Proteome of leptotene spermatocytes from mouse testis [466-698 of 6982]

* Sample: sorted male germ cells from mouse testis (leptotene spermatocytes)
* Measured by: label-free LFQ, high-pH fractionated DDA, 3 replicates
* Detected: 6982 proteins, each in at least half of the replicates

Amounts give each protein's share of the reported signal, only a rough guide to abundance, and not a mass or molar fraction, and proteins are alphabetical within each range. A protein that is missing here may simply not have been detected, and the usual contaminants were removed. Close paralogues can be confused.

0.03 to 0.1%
gene_name	protein_id
Acaa1a	Q921H8
Acaca	Q5SWU9
Acsl1	P41216
Adh5	P28474
Adsl	P54822
Aimp1	P31230
Akr1a1	Q9JII6
Akr7a2	Q8CG76
Anp32a	O35381
Anxa11	P97384
Ap1g1	P22892
Ap2a1	P17426
Ap2m1	P84091
Arcn1	Q5XJY5
Atp5pb	Q9CQQ7
Atr	Q9JKK8
Atxn10	P28658
Bag6	Q9Z1R2
Bclaf1	Q8K019
Bub3	Q9WVA3
Cd2ap	Q9JLQ0
Cherp	Q8CGZ0
Cmpk1	Q9DBP5
Cnbp	P53996
Copb1	Q9JIF7
Cope	O89079
Coro1c	Q9WUM4
Cox4i1	P19783
Cox5a	P12787
Cpt2	P52825
Csde1	Q91W50
Csnk2a1	Q60737
Ctsd	P18242
Cul5	Q9D5V5
Cyb5r3	Q9DCN2
Ddx6	P54823
Dek	Q7TNV0
Dhfr	P00375
Dhx30	Q99PU8
Dld	O08749
Dnajc2	P54103
Dnajc9	Q91WN1
Dnm1l	Q8K1M6
Dnm2	P39054
Dnpep	Q9Z2W0
Eci1	P42125
Eif2s2	Q99L45
Eif3c	Q8R1B4
Eif3d	O70194
Elavl1	P70372
Eloc	P83940
Eps15	P42567
Erh	P84089
Ero1a	Q8R180
Fen1	P39749
Fkbp1a	P26883
Gaa	P70699
Gcn1	E9PVA8
Gemin5	Q8BX17
Glg1	Q61543
Gnai2	P08752
Golga3	P55937
Gspt1	Q8R050
Gtf2f2	Q8R0A0
H1-6	Q07133
Hars1	Q61035
Hcfc1	Q61191
Hdac1	O09106
Hmga1	P17095
Hnrnpll	Q921F4
Hprt1	P00493
Idh1	O88844
Idh3a	Q9D6R2
Igf2bp1	O88477
Ipo5	Q8BKC5
Iqgap1	Q9JKF1
Kif5b	Q61768
Larp7	Q05CL8
Lman1	Q9D0F3
Lrrc40	Q9CRC8
Lrrc47	Q505F5
Mapre1	Q61166
Mat2a	Q3THS6
Mob1a	Q921Y0
Mta1	Q8K4B0
Mtco2	P00405
Mtrex	Q9CZU3
Naa15	Q80UM3
Naca	P70670
Nampt	Q99KQ4
Nans	Q99J77
Nars1	Q8BP47
Nat10	Q8K224
Ndufs1	Q91VD9
Nono	Q99K48
Nop56	Q9D6Z1
Nploc4	P60670
Nucb1	Q02819
Nudt21	Q9CQF3
Nup133	Q8R0G9
Nup155	Q99P88
Nup98	Q6PFD9
Ogdh	Q60597
Ola1	Q9CZ30
Oxsr1	Q6P9R2
Pcbp2	Q61990
Pdcd11	Q6NS46
Pdxdc1	Q99K01
Pgam2	O70250
Phgdh	Q61753
Polr2a	P08775
Polr2b	Q8CFI7
Ppp2cb	P62715
Ppp2r1b	Q7TNP2
Ppp6r3	Q922D4
Prdx6	O08709
Prkcsh	O08795
Prmt5	Q8CIG8
Prpf3	Q922U1
Prpf6	Q91YR7
Prps1	Q9D7G0
Prrc2c	Q3TLH4
Psat1	Q99K85
Psma4	Q9R1P0
Psma6	Q9QUM9
Psmb5	O55234
Psmd13	Q9WVJ2
Psmd5	Q8BJY1
Psme3	P61290
Ptpa	P58389
Rab14	Q91V41
Rab1b	Q9D1G1
Rab6a	P35279
Rad23b	P54728
Raly	Q64012
Rbbp7	Q60973
Rbm39	Q8VH51
Rbm8a	Q9CWZ3
Rbmyf9/Rbmy	Q60990
Rnf17	Q99MV7
Rpa1	Q8VEE4
Rpl15	Q9CZM2
Rpl19	P84099
Rpl21	O09167
Rpl27a	P14115
Rpl28	P41105
Rpl30	P62889
Rpl35a	O55142
Rpl9	P51410
Rps14	P62264
Rps17	P63276
Rps26	P62855
Rps5	P97461
Rrbp1	Q99PL5
Ruvbl1	P60122
Sars1	P26638
Sart1	Q9Z315
Sart3	Q9JLI8
Sec23ip	Q6NZC7
Setdb1	O88974
Sf1	Q64213
Sf3a3	Q9D554
Sfn	O70456
Sgpl1	Q8R0X7
Shmt2	Q9CZN7
Skp1	Q9WTX5
Slc39a10	Q6P5F6
Snrnp40	Q6PE01
Snrpa	Q62189
Snrpa1	P57784
Snrpb	P27048
Snrpd1	P62315
Srp54	P14576
Srrt	Q99MR6
Srsf5	O35326
Stt3a	P46978
Sucla2	Q9Z2I9
Syce1	Q9D495
Sycp3	P70281
Tardbp	Q921F2
Tars1	Q9D0R2
Tcerg1	Q8CGF7
Tmpo	Q61033
Tmsb10	Q6ZWY8
Tomm70	Q9CZW5
Trap1	Q9CQN1
Trip12	G5E870
U2af2	P26369
Ube2i	P63280
Ube2k	P61087
Ube2o	Q6ZPJ3
Ublcp1	Q8BGR9
Uchl5	Q9WUP7
Ugp2	Q91ZJ5
Uqcrb	Q9D855
Usp14	Q9JMA1
Usp26	Q99MX1
Usp9x	P70398
Vbp1	P61759
Vdac2	Q60930
Vps35	Q9EQH3
Wnk1	P83741
Xpo7	Q9EPK7
Ythdf2	Q91YT7
Ywhab	Q9CQV8

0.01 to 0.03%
gene	accession
Abcf2	Q99LE6
Acat2	Q8CAY6
Acss2	Q9QXG4
Adprh	P54923
Ahsa1	Q8BK64
Atp5po	Q9DB20
Birc6	O88738
Cat	P24270
Cbx3	P23198
Cdc37	Q61081
Ehd1	Q9WVK4
Fkbp6	Q91XW8
Hnrnpa0	Q9CX86
Kcna7	Q17ST2
Lsm8	Q6ZWM4
Nln	Q91YP2
Pds5b	Q4VA53
Prkar1a	Q9DBC7
Psmb6	Q60692
Psmd6	Q99JI4
Rps6ka1	P18653
Sec31a	Q3UPL0
Slc3a2	P10852
Slk	O54988
Snx3	O70492
Sod2	P09671
Srsf9	Q9D0B0
Ubr2	Q6WKZ8